# Lung proteome changes in adult male C57BL/6 mice after LPS-induced lung injury

Adult male C57BL/6 mice received bacterial lipopolysaccharide (LPS) to model acute respiratory distress syndrome, and whole lungs were compared with those of saline-treated mice. LPS activates Toll-like receptor 4 signalling, drawing neutrophils into the lung, inducing interferon responses and causing vascular leak and alveolar edema.

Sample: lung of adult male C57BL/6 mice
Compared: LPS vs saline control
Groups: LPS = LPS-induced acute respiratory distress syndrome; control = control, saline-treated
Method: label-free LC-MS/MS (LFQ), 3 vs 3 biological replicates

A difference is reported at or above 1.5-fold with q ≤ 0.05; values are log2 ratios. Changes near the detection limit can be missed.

Of 1788 proteins tested, 103 were higher and 23 lower in “LPS” than in “control”.

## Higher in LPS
Serpina3n: +4.3, 3/3 agree; Mpo: +4.0, 3/3 agree; Ltf: +3.6, 3/3 agree; S100a9: +3.5, 3/3 agree; Ctsg: +3.4, 3/3 agree; Ifit1: +3.2, 3/3 agree; Itgam: +3.1, 3/3 agree; Camp: +2.8, 3/3 agree; Lcn2: +2.8, 3/3 agree; Hp: +2.7, 3/3 agree; Lrg1: +2.7, 3/3 agree; Ngp: +2.7, 3/3 agree; Twf2: +2.6, 3/3 agree; Itih4: +2.4, 3/3 agree; Ncf2: +2.4, 3/3 agree; Chil3: +2.3, 3/3 agree; Cd177: +2.3, 3/3 agree; Itgb2: +2.3, 3/3 agree; Rac2: +2.2, 3/3 agree; Cybb: +2.2, 3/3 agree.
Orm1: +2.1, 3/3 agree; Arhgdib: +2.0, 3/3 agree; Cfb: +2.0, 3/3 agree; Chi3l1: +1.8, 3/3 agree; Pygl: +1.7, 3/3 agree; Ctps1: +1.6, 3/3 agree; Isg15: +1.6, 3/3 agree; Iigp1: +1.6, 3/3 agree; Ifit3: +1.6, 3/3 agree; Hcls1: +1.5, 3/3 agree; Hpx: +1.5, 3/3 agree; Alox5ap: +1.4, 3/3 agree; Hmgb2: +1.4, 3/3 agree; Mmp9: +1.4, 3/3 agree; Adpgk: +1.3, 3/3 agree; Lgals3bp: +1.3, 3/3 agree; Gbp2: +1.2, 3/3 agree; C3: +1.2, 3/3 agree; Serping1: +1.2, 3/3 agree; Ptpn6: +1.2, 3/3 agree.
Ifitm3: +1.2, 3/3 agree; F13a1: +1.1, 3/3 agree; Prkcd: +1.1, 2/2 agree; Fkbp5: +1.0, 3/3 agree; Serpina1e: +1.0, 3/3 agree; Cyrib: +1.0, 3/3 agree; Serpina3k: +1.0, 3/3 agree; B2m: +1.0, 3/3 agree; Qsox1: +1.0, 3/3 agree; Rnf213: +1.0, 3/3 agree; G6pdx: +1.0, 3/3 agree; Anxa1: +1.0, 3/3 agree; Lsp1: +1.0, 3/3 agree; Slfn5: +0.9, 2/2 agree; Coro1a: +0.9, 3/3 agree; Tgtp1/Tgtp2: +0.9, 3/3 agree; Vcam1: +0.9, 3/3 agree; Ifi47: +0.9, 3/3 agree; Stat1: +0.9, 3/3 agree; H2-K1: +0.9, 3/3 agree.
Ptprc: +0.9, 3/3 agree; Dtx3l: +0.9, 2/2 agree; Tbcb: +0.9, 3/3 agree; Irgm1: +0.9, 2/2 agree; Lcp1: +0.8, 3/3 agree; Fgg: +0.8, 3/3 agree; Rbm3: +0.8, 3/3 agree; H2-D1: +0.8, 3/3 agree; S100a11: +0.8, 3/3 agree; Icam1: +0.8, 3/3 agree; Man2a1: +0.8, 3/3 agree; Fgb: +0.8, 3/3 agree; Cd44: +0.7, 3/3 agree; Plcg2: +0.7, 3/3 agree; Tpt1: +0.7, 3/3 agree; Tpd52: +0.7, 3/3 agree; Tap2: +0.7, 3/3 agree; Ero1a: +0.7, 3/3 agree; Tf: +0.7, 3/3 agree; Ampd3: +0.7, 3/3 agree.
Serpinb1a: +0.7, 3/3 agree; Vtn: +0.7, 3/3 agree; Gsr: +0.7, 3/3 agree; Itih2: +0.7, 2/2 agree; Gc: +0.7, 3/3 agree; Clu: +0.7, 3/3 agree; Glrx: +0.7, 3/3 agree; Ddx21: +0.7, 3/3 agree; Cp: +0.7, 3/3 agree; Fn1: +0.7, 3/3 agree; Mybbp1a: +0.7, 3/3 agree; Serpina3m: +0.7, 3/3 agree; Hk2: +0.7, 3/3 agree; Tap1: +0.6, 3/3 agree; Cmpk2: +0.6, 3/3 agree; Cotl1: +0.6, 3/3 agree; Pgd: +0.6, 3/3 agree; Gda: +0.6, 3/3 agree; Psmb2: +0.6, 3/3 agree; Cpne3: +0.6, 3/3 agree.
Fga: +0.6, 3/3 agree; Eef2: +0.6, 3/3 agree; Akap12: +0.6, 3/3 agree.

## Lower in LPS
Ca3: -1.2, 3/3 agree; Hpgd: -1.0, 3/3 agree; Cyp2f2: -1.0, 3/3 agree; Nrp1: -0.9, 3/3 agree; Cnn1: -0.9, 3/3 agree; Srl: -0.8, 3/3 agree; Plxdc2: -0.8, 3/3 agree; Lrba: -0.8, 3/3 agree; Thbd: -0.8, 3/3 agree; Lmod1: -0.8, 3/3 agree; Lamb2: -0.8, 3/3 agree; Fmo3: -0.7, 3/3 agree; Nme3: -0.7, 3/3 agree; Lpcat1: -0.7, 3/3 agree; Dcn: -0.6, 3/3 agree; Myh11: -0.6, 3/3 agree.
Acot13: -0.6, 3/3 agree; Actn2: -0.6, 3/3 agree; Tnnt2: -0.6, 2/2 agree; Tpm2: -0.6, 3/3 agree; Ahcyl2: -0.6, 3/3 agree; Snca/Sncb: -0.6, 3/3 agree; Rbm14: -0.6, 3/3 agree.

Increases are dominated by neutrophil proteins (Mpo, Ltf, S100a9, Ctsg, Camp, Ngp, Cd177, Itgam/Itgb2) and hepatic acute-phase plasma proteins (Serpina3n, Hp, Lrg1, Itih4, Orm1), so much of the change reflects cell recruitment and plasma leakage rather than altered expression in lung cells. Interferon-induced proteins (Ifit1, Ifit3, Isg15, Iigp1) also rise. Decreases include smooth and cardiac muscle proteins (Cnn1, Myh11, Lmod1, Tnnt2) and the club-cell enzyme Cyp2f2; the drop in myelin protein P0 may partly reflect how much nerve tissue was included at dissection.